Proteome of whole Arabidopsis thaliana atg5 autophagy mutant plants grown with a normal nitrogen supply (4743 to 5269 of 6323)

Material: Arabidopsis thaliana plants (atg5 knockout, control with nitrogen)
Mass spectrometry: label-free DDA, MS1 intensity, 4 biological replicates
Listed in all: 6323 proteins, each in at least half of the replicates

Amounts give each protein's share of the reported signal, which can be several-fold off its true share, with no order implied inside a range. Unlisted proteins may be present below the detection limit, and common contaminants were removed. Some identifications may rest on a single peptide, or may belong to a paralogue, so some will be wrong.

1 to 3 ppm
Symbol	Protein
AAAS	Aladin
AAH	Allantoate deiminase
ABC1K8	Protein ACTIVITY OF BC1 COMPLEX KINASE 8, chloroplastic
ABCG35	ABC transporter G family member 35
ACBP3	Acyl-CoA-binding domain-containing protein 3
ADT3	Arogenate dehydratase 3, chloroplastic
AGO2	Protein argonaute 2
AHL1	AT-hook motif nuclear-localized protein 1
AIG2LD	AIG2-like protein D
AIR9	187-kDa microtubule-associated protein AIR9
AKRP	Ankyrin repeat domain-containing protein, chloroplastic
AL4	PHD finger protein ALFIN-LIKE 4
ALKBH1A	DNA N(6)-methyladenine demethylase ALKBH1A
ALT3	Acyl-acyl carrier protein thioesterase ATL3, chloroplastic
AMSH3	AMSH-like ubiquitin thioesterase 3
ANNAT7	Annexin D7
AOX3	Ubiquinol oxidase 3, mitochondrial
AP3BA	AP3-complex subunit beta-A
AP3M	AP-3 complex subunit mu
ARC6	Protein ACCUMULATION AND REPLICATION OF CHLOROPLASTS 6, chloroplastic
ARP3	Actin-related protein 3
ASK18	SKP1-like protein 18
ASK3	Shaggy-related protein kinase gamma
At1g01630	Putative polyphosphoinositide binding protein
At1g02020	Nitroreductase family protein
At1g02360	Glycoside hydrolase family 19 catalytic domain-containing protein
At1g02370	Pentatricopeptide repeat-containing protein At1g02370, mitochondrial
At1g02870	Nucleolar protein 16
At1g03760	Prefoldin chaperone subunit family protein
At1g04430	Probable methyltransferase PMT8
At1g06640	1-aminocyclopropane-1-carboxylate oxidase homolog 2
AT1G06850.1	basic leucine-zipper 52
At1g09390	GDSL esterase/lipase At1g09390
At1g09480	NAD(P)-binding Rossmann-fold superfamily protein
At1g12830	F13K23.8 protein
At1g12930	Exportin-1/Importin-beta-like domain-containing protein
At1g15370	Longin-like protein interacting with TPLATE adaptor
At1g15410	Uncharacterized protein At1g15410
AT1G15420.1	LANT-SPECIFIC COMPONENT OF THE PRE- rRNA PROCESSING COMPLEX1
At1g18440	Peptidyl-tRNA hydrolase, chloroplastic
At1g19000	(thale cress) hypothetical protein
At1g21900	Transmembrane emp24 domain-containing protein p24delta5
At1g22200	Endoplasmic reticulum vesicle transporter protein
At1g23460	endo-polygalacturonase
At1g26160	5'-deoxynucleotidase
At1g26300	BSD domain-containing protein
At1g28590	GDSL esterase/lipase At1g28590
At1g28670	GDSL esterase/lipase At1g28670
At1g29030	Apoptosis inhibitory protein 5 (API5)
At1g29840	Alpha/beta-Hydrolases superfamily protein
At1g30240	Uncharacterized protein At1g30240
At1g32220	Uncharacterized protein At1g32220, chloroplastic
AT1G32340.1	NDR1/HIN1-like 8
At1g33600	Leucine-rich repeat (LRR) family protein
At1g36050	Uncharacterized protein At1g36050
At1g36320	Uncharacterized protein
At1g41830	SKU5-similar 6, SKU5 SIMILAR 6
At1g43900	Probable protein phosphatase 2C 11
At1g48200	At1g48200
At1g48460	Uncharacterized protein
AT1G50120.2	
At1g52510	(thale cress) hypothetical protein
At1g52780	RING-type E3 ubiquitin transferase
At1g56440	Tetratricopeptide repeat (TPR)-like superfamily protein
At1g59520	(thale cress) hypothetical protein
At1g60690	Probable aldo-keto reductase 3
AT1G60850.1	
At1g64930	cytochrome P450, family 87, subfamily A, polypeptide 7
At1g65020	At1g65020
At1g65560	Zinc-binding dehydrogenase family protein
At1g66520	pigment defective 194
At1g68110	Putative clathrin assembly protein At1g68110
At1g69210	(thale cress) hypothetical protein
At1g69680	(thale cress) hypothetical protein
At1g72230	(thale cress) hypothetical protein
At1g75210	Cytosolic IMP-GMP specific 5-nucleotidase, putative
At1g77930	DNA J protein C65
At1g78070	Transducin/WD40 repeat-like superfamily protein
At1g79260	Peroxynitrite isomerase Rv2717c
At1g79390	(thale cress) hypothetical protein
At1g79540	Pentatricopeptide repeat-containing protein At1g79540
At1g79720	(thale cress) hypothetical protein
At1g80180	MAPK kinase substrate protein At1g80180
AT2G04039.1	
At2g05400	Ubiquitin-specific protease family C19-related protein
At2g14390	Uncharacterized protein At2g14390
At2g15220	Plant basic secretory protein (BSP) family protein
At2g16710	Iron-sulfur assembly protein IscA-like 1, mitochondrial
At2g21860	At2g21860/F7D8.18
At2g23390	Uncharacterized protein
At2g28790	Pathogenesis-related thaumatin superfamily protein
At2g31240	Putative kinesin light chain
At2g31725	(thale cress) hypothetical protein
At2g39725	(thale cress) hypothetical protein
At2g41600	Mitochondrial glycoprotein family protein
At2g41950	At2g41950/T6D20.26
At2g42950	Uncharacterized protein At2g42950
At2g46000	At2g46000
At2g46780	RRM domain-containing protein
At2g47010	Calcium/calcium/calmodulin-dependent Serine/Threonine-kinase
AT2S1	2S seed storage protein 1
At3g01800	Ribosome-recycling factor, chloroplastic
At3g02060	ATP-dependent DNA helicase At3g02060, chloroplastic
At3g02740	Peptidase A1 domain-containing protein
At3g05180	GDSL esterase/lipase At3g05180
At3g05190	Branched-chain-amino-acid aminotransferase-like protein 1
At3g05810	Small ribosomal subunit protein mS41 SAM domain-containing protein
At3g07010	Probable pectate lyase 8
At3g07140	GPI transamidase component Gpi16 subunit family protein
AT3G08600.1	
At3g08910	J domain-containing protein
At3g09100	mRNA guanylyltransferase
At3g09580	(thale cress) hypothetical protein
At3g09800	Coatomer subunit zeta-2
At3g10250	Histidine-tRNA ligase
AT3G11950.3	
At3g12180	Protein cornichon homolog 1
AT3G12480.1	nuclear factor Y, subunit C11
At3g13150	Pentatricopeptide repeat-containing protein At3g13150
At3g13190	WEB family protein At3g13190
AT3G13200.1	EMBRYO DEFECTIVE 2769
At3g13224	RNA-binding glycine-rich protein D3
At3g13230	At3g13230
AT3G13740.3	
AT3G15480.1	
At3g15650	Alpha/beta-Hydrolases superfamily protein
At3g17340	ARM repeat superfamily protein
At3g17365	S-adenosyl-L-methionine-dependent methyltransferases superfamily protein
At3g20680	(thale cress) hypothetical protein
At3g20720	Amino-terminal region of chorein
At3g21400	Dynein beta chain, ciliary protein
AT3G22950.2	modified transport to the vacuole 8, ADP-ribosylation factor like 5, ADP-ribosylation factor C1
At3g25290	Cytochrome b561 and DOMON domain-containing protein At3g25290
At3g25750	Putative F-box protein At3g25750
AT3G25830.1	terpene synthase-like sequence-1,8-cineole
At3g27610	Nucleotidylyl transferase superfamily protein
AT3G29400.1	exocyst subunit exo70 family protein E1
At3g45740	Hydrolase family protein / HAD-superfamily protein
At3g49601	Pre-mRNA-splicing factor
At3g51010	(thale cress) hypothetical protein
At3g52155	Uncharacterized protein At3g52155, chloroplastic
AT3G52660.2	
AT3G53030.1	ser/arg-rich protein kinase 4
AT3G54150.1	EXINE FORMATION DEFECTIVE
At3g55160	Thyroid Adenoma Associated
AT3G57000.1	
At3g60910	S-adenosyl-L-methionine-dependent methyltransferases superfamily protein
At3g62370	AT3G62370 protein
At3g62560	small monomeric GTPase
At3g62920	(thale cress) hypothetical protein
At4g00530	Uncharacterized protein
At4g00780	MATH domain-containing protein
At4g01883	Coenzyme Q-binding protein COQ10 START domain-containing protein
AT4G02850.1	D-amino acid racemase1
At4g02880	ELKS/Rab6-interacting/CAST family protein
At4g03120	U1 small nuclear ribonucleoprotein C
At4g04940	Transducin family protein / WD-40 repeat family protein
At4g09760	Probable choline kinase 3
At4g10430	TMPIT-like protein
At4g11390	Cysteine/Histidine-rich C1 domain family protein
At4g11790	Uncharacterized protein AT4g11790
AT4G12290.1	Copper Amine Oxidase
At4g14600	Bet1-like protein At4g14600
At4g15930	Dynein light chain
At4g17650	(thale cress) hypothetical protein
At4g27120	DDRGK domain-containing protein 1
At4g27340	tRNA (guanine(37)-N(1))-methyltransferase 2
At4g29440	Uncharacterized protein AT4g29440
At4g31460	Large ribosomal subunit protein bL28m
At4g32590	2Fe-2S ferredoxin-type domain-containing protein
At4g32960	BRISC and BRCA1-A complex member 1
At4g34480	Glucan endo-1,3-beta-glucosidase 7
AT4G35490.2	mitochondrial ribosomal protein L11
At4g36210	Transmembrane/coiled-coil protein (DUF726)
At5g02160	FtsH5 Interacting Protein
At5g03900	Uncharacterized protein At5g03900, chloroplastic
At5g04440	(thale cress) hypothetical protein
At5g04600	(thale cress) hypothetical protein
At5g07900	(thale cress) hypothetical protein
At5g10770	Aspartyl protease family protein At5g10770
At5g11500	NFACT RNA-binding domain-containing protein
At5g14240	Uncharacterized protein At5g14240
At5g14460	tRNA pseudouridine(55) synthase
At5g15750	U3 small nucleolar ribonucleoprotein protein IMP3
At5g16010	3-oxo-5-alpha-steroid 4-dehydrogenase family protein
AT5G17910.3	
At5g18200	ADP-glucose phosphorylase
At5g19240	Uncharacterized GPI-anchored protein At5g19240
AT5G19290.1	
At5g19750	Peroxisomal membrane 22 kDa (Mpv17/PMP22) family protein
AT5G23200.1	
At5g23680	Uncharacterized protein At5g23680
At5g35180	ENHANCED DISEASE RESISTANCE protein (DUF1336)
At5g35680	Eukaryotic translation initiation factor 4C
At5g38344	Similarity to disease resistance protein
At5g38840	FHA domain-containing protein
AT5G42070.1	
At5g44590	S-adenosyl-L-methionine-dependent methyltransferases superfamily protein
At5g45490	Probable disease resistance protein At5g45490
AT5G45500.2	
At5g45590	(thale cress) hypothetical protein
AT5G46190.2	
At5g46850	Phosphatidylinositol-glycan biosynthesis class X-like protein
AT5G47420.1	Protein Associated With Hrd1-2
At5g48370	HotDog ACOT-type domain-containing protein
At5g48840	Pantoate--beta-alanine ligase
At5g49215	Polygalacturonase Clade F 16
At5g49220	(thale cress) hypothetical protein
At5g49900	Non-lysosomal glucosylceramidase
At5g49930	embryo defective 1441
AT5G54870.1	
At5g55970	Drought-Responsive RING Protein 1
At5g56730	Zinc protease PQQL-like
At5g57040	Glyoxalase I-Like
At5g57170	MIF/D-DT-like 1
At5g57230	Thioredoxin superfamily protein
At5g59960	K-stimulated pyrophosphate-energized sodium pump protein
At5g61310	Probable cytochrome c oxidase subunit 5C-3
At5g63010	Diphthine methyltransferase
At5g63440	UPF0235 protein At5g63440
At5g64180	Tropomyosin
At5g64816	Uncharacterized protein At5g64816
At5g65350	Histone H3-like 5
AT5G65530.1	Arabidopsis receptor-like cytoplasmic kinase AtRLCK VI_A3
At5g65960	Uncharacterized protein
AT5G66200.1	armadillo repeat only 2
At5g67290	Uncharacterized protein At5g67290
ATE1	Arginyl-tRNA--protein transferase 1
ATG13A	Autophagy-related protein 13a
ATG8I	Autophagy-related protein 8i
AUG4	AUGMIN subunit 4
AXR4	Protein AUXIN RESPONSE 4
AZI1	pEARLI1-like lipid transfer protein 1
B'ETA	Serine/threonine protein phosphatase 2A 59 kDa regulatory subunit B' eta isoform
B'THETA	Serine/threonine protein phosphatase 2A 57 kDa regulatory subunit B' theta isoform
BETAC-AD	Beta-adaptin-like protein C
BGLU30	Beta-glucosidase 30
BGLU8	Beta-glucosidase 8
BIG4	Brefeldin A-inhibited guanine nucleotide-exchange protein 4
BRIX1-2	Ribosome biogenesis protein BRX1 homolog 2
BRM	ATP-dependent helicase BRM
BSK3	Serine/threonine-protein kinase BSK3
BSK8	Serine/threonine-protein kinase BSK8
BSL3	Serine/threonine-protein phosphatase BSL3
CAMTA2	Calmodulin-binding transcription activator 2
CAMTA5	Calmodulin-binding transcription activator 5
CAND7	Protein CANDIDATE G-PROTEIN COUPLED RECEPTOR 7
CASP	Protein CASP
CASP1	Casparian strip membrane protein 1
CAX1	Vacuolar cation/proton exchanger 1
CBP60B	Calmodulin-binding protein 60 B
CBSDUF2	DUF21 domain-containing protein At4g14230
CCR4-2	Carbon catabolite repressor protein 4 homolog 2
CEP3	KDEL-tailed cysteine endopeptidase CEP3
CESA9	Probable cellulose synthase A catalytic subunit 9 [UDP-forming]
ChlADR2	NADPH-dependent aldehyde reductase 2, chloroplastic
CHMP1A	ESCRT-related protein CHMP1A
CHR11	ISWI chromatin-remodeling complex ATPase CHR11
CHS	Chalcone synthase
CID11	Polyadenylate-binding protein-interacting protein 11
CIP7	COP1-interacting protein 7
CKL2	Casein kinase 1-like protein 2
CLC-A	Chloride channel protein CLC-a
CML12	Calmodulin-like protein 12
COB	Protein COBRA
COBL7	COBRA-like protein 7
COG0212	5-formyltetrahydrofolate cyclo-ligase-like protein COG0212
COG7	Conserved oligomeric Golgi complex subunit 7
CRP1	Pentatricopeptide repeat-containing protein At5g42310, chloroplastic
CRWN4	Protein CROWDED NUCLEI 4
CSLB4	Cellulose synthase-like protein B4
CSU1	E3 ubiquitin-protein ligase CSU1
CTL1	Chitinase-like protein 1
CTN	Splicing factor Cactin
CYP714A2	Cytochrome P450 714A2
CYP89A2	Cytochrome P450 89A2
CYP90A1	3beta,22alpha-dihydroxysteroid 3-dehydrogenase
CYS3	Cysteine proteinase inhibitor 3
DAPB3	Dihydrodipicolinate reductase-like protein CRR1, chloroplastic
DBR4	Double-stranded RNA-binding protein 4
DES1	Bifunctional cystathionine gamma-lyase/cysteine synthase
DGAT2	Diacylglycerol O-acyltransferase 2
DHFS	Dihydrofolate synthetase
DRT100	DNA damage-repair/toleration protein DRT100
DXO1	NAD-capped RNA hydrolase DXO1
ECA2	Calcium-transporting ATPase 2, endoplasmic reticulum-type
EDR1	Serine/threonine-protein kinase EDR1
EIN2	Ethylene-insensitive protein 2
EPSIN2	Clathrin interactor EPSIN 2
ERD2B	ER lumen protein-retaining receptor B
ERF084	Ethylene-responsive transcription factor ERF084
ETG1	Mini-chromosome maintenance complex-binding protein
EXO	Protein EXORDIUM
FAB1D	Putative 1-phosphatidylinositol-3-phosphate 5-kinase FAB1D
FAD7	sn-2 acyl-lipid omega-3 desaturase (ferredoxin), chloroplastic
FH20	Formin-like protein 20
FIS1B	Mitochondrial fission 1 protein B
FLA16	Fasciclin-like arabinogalactan protein 16
FLD	Protein FLOWERING LOCUS D
FLOT3	Flotillin-like protein 3
FOLB1	Dihydroneopterin aldolase 1
FOLB2	Dihydroneopterin aldolase 2
FT	Protein FLOWERING LOCUS T
FTB	Protein farnesyltransferase subunit beta
FTCD-L	Formiminotransferase cyclodeaminase-like protein
FTSH10	ATP-dependent zinc metalloprotease FTSH 10, mitochondrial
FUC1	Alpha-L-fucosidase 1
FY	Flowering time control protein FY
GGT1	Glutathione hydrolase 1
GIF2	GRF1-interacting factor 2
GNA1	Glucosamine 6-phosphate N-acetyltransferase
gpmA1	2,3-bisphosphoglycerate-dependent phosphoglycerate mutase 1
GPT1	Glucose-6-phosphate/phosphate translocator 1, chloroplastic
GRP23	Pentatricopeptide repeat-containing protein At1g10270
GRXC1	Glutaredoxin-C1
GSTF11	Glutathione S-transferase F11
GSTU10	Glutathione S-transferase U10
GSTU22	Glutathione S-transferase U22
GSTU4	Glutathione S-transferase U4
HAG3	Elongator complex protein 3
HAL3A	Phosphopantothenoylcysteine decarboxylase
HCS1	Biotin--protein ligase 1, chloroplastic
HIPP25	Heavy metal-associated isoprenylated plant protein 25
HIPP39	Heavy metal-associated isoprenylated plant protein 39
HIR2	Hypersensitive-induced response protein 2
HISN5A	Imidazoleglycerol-phosphate dehydratase 1, chloroplastic
HMGCL	Hydroxymethylglutaryl-CoA lyase, mitochondrial
HOS15	WD40 repeat-containing protein HOS15
HSFA1A	Heat stress transcription factor A-1a
HSP70-18	Heat shock 70 kDa protein 18
IDN2	Protein INVOLVED IN DE NOVO 2
IF3-4	Translation initiation factor IF3-4, chloroplastic
INDH	Iron-sulfur protein required for NADH dehydrogenase, mitochondrial
IP5P15	Type II inositol polyphosphate 5-phosphatase 15
IPS2	Inositol-3-phosphate synthase isozyme 2
IPSP	Metal-independent phosphoserine phosphatase
IQD31	Protein IQ-DOMAIN 31
JAL44	Jacalin-related lectin 44
KDSB	3-deoxy-manno-octulosonate cytidylyltransferase, mitochondrial
KIN13B	Kinesin-like protein KIN-13B
KPHMT1	3-methyl-2-oxobutanoate hydroxymethyltransferase 1, mitochondrial
KUA1	Transcription factor KUA1
LIP2P	Octanoyltransferase LIP2p, chloroplastic
LON2	Lon protease homolog 2, peroxisomal
LOX6	Lipoxygenase 6, chloroplastic
LPE1	Protein LOW PHOTOSYNTHETIC EFFICIENCY 1, chloroplastic
LPR2	Multicopper oxidase LPR2
LQY1	Protein disulfide-isomerase LQY1, chloroplastic
LTL1	GDSL esterase/lipase LTL1
LTP4	Non-specific lipid-transfer protein 4
MAK3	N-alpha-acetyltransferase MAK3
MCM2	DNA replication licensing factor MCM2
MCM3	DNA replication licensing factor MCM3
MES7	Methylesterase 7
MES9	Methylesterase 9
MIOX2	Inositol oxygenase 2
MNS2	Mannosyl-oligosaccharide 1,2-alpha-mannosidase MNS2
NADK2	NAD kinase 2, chloroplastic
NADK3	NADH kinase
NADP-ME1	NADP-dependent malic enzyme 1
NIC1	Nicotinamidase 1
NOF1	Protein NUCLEOLAR FACTOR 1
NOP2C	rRNA (cytosine-C(5))-methyltransferase NOP2C
NPC3	Non-specific phospholipase C3
NPSN13	Novel plant SNARE 13
NUDT11	Nudix hydrolase 11
NUDT26	Nudix hydrolase 26, chloroplastic
OEP21A	Outer envelope pore protein 21A, chloroplastic
OEP80	Outer envelope protein 80, chloroplastic
PAGR	Protein PECTIC ARABINOGALACTAN SYNTHESIS-RELATED
PAI2	N-(5'-phosphoribosyl)anthranilate isomerase 2, chloroplastic
PAP17	Purple acid phosphatase 17
PAP18	Purple acid phosphatase 18
PAP27	Probable inactive purple acid phosphatase 27
PATROL1	Protein unc-13 homolog
PCO3	Plant cysteine oxidase 3
PDCB2	PLASMODESMATA CALLOSE-BINDING PROTEIN 2
PDF2.3	Defensin-like protein 1
PEP	RNA-binding KH domain-containing protein PEPPER
PER15	Peroxidase 15
PER16	Peroxidase 16
PER47	Peroxidase 47
PER51	Peroxidase 51
PER53	Peroxidase 53
PER59	Peroxidase 59
PER63	Peroxidase 63
PEX11A	Peroxisomal membrane protein 11A
PEX14	Peroxisomal membrane protein PEX14
PFK2	ATP-dependent 6-phosphofructokinase 2
PGIP1	Polygalacturonase inhibitor 1
PGPS1	CDP-diacylglycerol--glycerol-3-phosphate 3-phosphatidyltransferase 1, chloroplastic/mitochondrial
PHT4;4	Ascorbate transporter, chloroplastic
PID	Protein kinase PINOID
PIF1	Transcription factor PIF1
PIRL4	Plant intracellular Ras-group-related LRR protein 4
PLMT	Phosphatidyl-N-methylethanolamine N-methyltransferase
PMEI7	Pectinesterase inhibitor 7
PMI2	Mannose-6-phosphate isomerase 2
PMP22	Peroxisomal membrane protein PMP22
PP16-1	16 kDa phloem protein 1
PP2A3	Serine/threonine-protein phosphatase PP2A-3 catalytic subunit
PP2A5	Serine/threonine-protein phosphatase PP2A-5 catalytic subunit
PP2A8	Protein PHLOEM PROTEIN 2-LIKE A8
PPA3	Soluble inorganic pyrophosphatase 3
PPD3	PsbP domain-containing protein 3, chloroplastic
PPX1	Serine/threonine-protein phosphatase PP-X isozyme 1
PRA1A1	PRA1 family protein A1
PRA1F2	PRA1 family protein F2
PRMT12	Probable protein arginine N-methyltransferase 1.2
PRMT16	Protein arginine N-methyltransferase 1.6
PRP31	U4/U6 small nuclear ribonucleoprotein Prp31 homolog
PRP40A	Pre-mRNA-processing protein 40A
PSAK	Photosystem I reaction center subunit psaK, chloroplastic
PSBP2	Putative oxygen-evolving enhancer protein 2-2
PTI12	PTI1-like tyrosine-protein kinase 2
PU1	Pullulanase 1, chloroplastic
PUR3	Phosphoribosylglycinamide formyltransferase, chloroplastic
PUX13	Plant UBX domain-containing protein 13
PUX3	Plant UBX domain-containing protein 3
QCR7-2	Cytochrome b-c1 complex subunit 7-2, mitochondrial
RABA1F	Ras-related protein RABA1f
RABA1G	Ras-related protein RABA1g
RABA5B	Ras-related protein RABA5b
RABH1E	Ras-related protein RABH1e
RAP	RAP domain-containing protein, chloroplastic
RBG4	Glycine-rich RNA-binding protein 4, mitochondrial
RBL15	Rhomboid-like protein 15
RDM4	RNA-directed DNA methylation 4
RECA	DNA repair protein recA homolog 1, chloroplastic
RER1C	Protein RER1C
RGLG1	E3 ubiquitin-protein ligase RGLG1
RH21	DEAD-box ATP-dependent RNA helicase 21
RH5	DEAD-box ATP-dependent RNA helicase 5
RH52	DEAD-box ATP-dependent RNA helicase 52
RLP19	Receptor-like protein 19
RLT1	Homeobox-DDT domain protein RLT1
RNE	Ribonuclease E/G-like protein, chloroplastic
RPI2	Probable ribose-5-phosphate isomerase 2
RPL18A1	Large ribosomal subunit protein eL20z
RPN5B	26S proteasome non-ATPase regulatory subunit 12 homolog B
RPS15AE	Small ribosomal subunit protein uS8my
RPS4D	Small ribosomal subunit protein eS4x
RRA3	Arabinosyltransferase RRA3
RRP44A	Exosome complex exonuclease RRP44 homolog A
RRP45B	Exosome complex component RRP45B
RRP46	Exosome complex exonuclease RRP46 homolog
RS2Z32	Serine/arginine-rich splicing factor RS2Z32
RSA1	Protein SHORT ROOT IN SALT MEDIUM 1
RTNLB6	Reticulon-like protein B6
S-ACP-DES1	Stearoyl-[acyl-carrier-protein] 9-desaturase 1, chloroplastic
SAC6	Phosphoinositide phosphatase SAC6
SAG13	Senescence-associated protein 13
SAMC1	S-adenosylmethionine carrier 1, chloroplastic/mitochondrial
SBT3.13	Subtilisin-like protease SBT3.13
SBT4.14	Subtilisin-like protease SBT4.14
SCC3	Sister-chromatid cohesion protein 3
SCPL20	Serine carboxypeptidase-like 20
SH3P3	SH3 domain-containing protein 3
SIP1-1	Aquaporin SIP1-1
SKIP	SNW/SKI-interacting protein
SOT15	Cytosolic sulfotransferase 15
SP1L3	Protein SPIRAL1-like 3
SPI	Protein SPIRRIG
SQE4	Squalene epoxidase 4
SRF6	Protein STRUBBELIG-RECEPTOR FAMILY 6
SRF7	Protein STRUBBELIG-RECEPTOR FAMILY 7
SRK2G	Serine/threonine-protein kinase SRK2G
SRK2I	Serine/threonine-protein kinase SRK2I
SRPP	Protein SEED AND ROOT HAIR PROTECTIVE PROTEIN
SSL9	Protein STRICTOSIDINE SYNTHASE-LIKE 9
STL1	Probable glycosyltransferase STELLO1
STP1	Sugar transport protein 1
STR15	Rhodanese-like domain-containing protein 15, chloroplastic
SUC1	Sucrose transport protein SUC1
SYP121	Syntaxin-121
SYP43	Syntaxin-43
SYP51	Syntaxin-51
SYP61	Syntaxin-61
TAP46	PP2A regulatory subunit TAP46
TFCE	Tubulin-folding cofactor E
TFIIS	Transcription elongation factor TFIIS
THA8	Protein THYLAKOID ASSEMBLY 8, chloroplastic
THAS1	Thalianol synthase 1
THY-2	Bifunctional dihydrofolate reductase-thymidylate synthase 2
TIC62	Protein TIC 62, chloroplastic
TIK	TIR domain-containing protein
TIM14-1	Mitochondrial import inner membrane translocase subunit TIM14-1
TIP2-2	Probable aquaporin TIP2-2
TK1B	Thymidine kinase b
TOL4	TOM1-like protein 4
TOM20-4	Mitochondrial import receptor subunit TOM20-4
TOPP4	Serine/threonine-protein phosphatase PP1 isozyme 4
TPS1	Alpha,alpha-trehalose-phosphate synthase [UDP-forming] 1
TRX9	Thioredoxin H9
TRZ4	tRNAse Z TRZ4, mitochondrial
UBC23	Probable ubiquitin-conjugating enzyme E2 23
UBL5	Ubiquitin-like protein 5
UBP2	Ubiquitin carboxyl-terminal hydrolase 2
UBP23	Ubiquitin carboxyl-terminal hydrolase 23
UBP24	Ubiquitin carboxyl-terminal hydrolase 24
UGE3	Bifunctional UDP-glucose 4-epimerase and UDP-xylose 4-epimerase 3
UGT72B3	UDP-glycosyltransferase 72B3
UGT72D1	UDP-glycosyltransferase 72D1
UGT76C4	UDP-glycosyltransferase 76C4
UGT79B7	UDP-glycosyltransferase 79B7
UGT85A4	UDP-glycosyltransferase 85A4
UGT86A2	UDP-glycosyltransferase 86A2
URM1-1	Ubiquitin-related modifier 1 homolog 1
VAD1	Protein VASCULAR ASSOCIATED DEATH 1, chloroplastic
VIP6	Protein CTR9 homolog
VLG	Protein VACUOLELESS GAMETOPHYTES
VPS15	Serine/threonine-protein kinase VPS15
VPS37-1	Vacuolar protein-sorting-associated protein 37 homolog 1
VSR3	Vacuolar-sorting receptor 3
VTI12	Vesicle transport v-SNARE 12
WAV2	Alpha/beta hydrolase domain-containing protein WAV2
WDL4	Protein WVD2-like 4
WDR55	WD repeat-containing protein 55
WNK1	Serine/threonine-protein kinase WNK1
WNK4	Probable serine/threonine-protein kinase WNK4
WPP1	WPP domain-containing protein 1
XCP2	Cysteine protease XCP2
XCT	Protein XAP5 CIRCADIAN TIMEKEEPER
XRN4	5'-3' exoribonuclease 4
YAK1	Dual specificity protein kinase YAK1 homolog
YLS8	Thioredoxin-like protein YLS8
ZFN1	Zinc finger CCCH domain-containing protein 33